## Urease subunit alpha (ureA), Helicobacter pylori

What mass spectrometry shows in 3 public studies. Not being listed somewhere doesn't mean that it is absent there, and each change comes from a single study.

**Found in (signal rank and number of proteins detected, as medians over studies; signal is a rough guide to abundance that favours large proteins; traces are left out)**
* cultured cells | rank 9 of 1100 (3 studies, 8 to 15)

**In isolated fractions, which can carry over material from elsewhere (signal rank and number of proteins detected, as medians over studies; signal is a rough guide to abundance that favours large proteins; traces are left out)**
* cultured cells, shaving supernatant | rank 6 of 800 (1 study)

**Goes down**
* shaving supernatant of live Helicobacter pylori strain J99 cells; trypsin shaving vs no trypsin, 10 min, unfixed cells: 1.7-fold (n=4)
* shaving supernatant of live Helicobacter pylori strain J99 cells; trypsin shaving vs no trypsin, 20 min, unfixed cells: 1.8-fold (n=4)
* shaving supernatant of live Helicobacter pylori strain J99 cells; trypsin shaving vs no trypsin, 30 min, unfixed cells: 1.5-fold (n=4)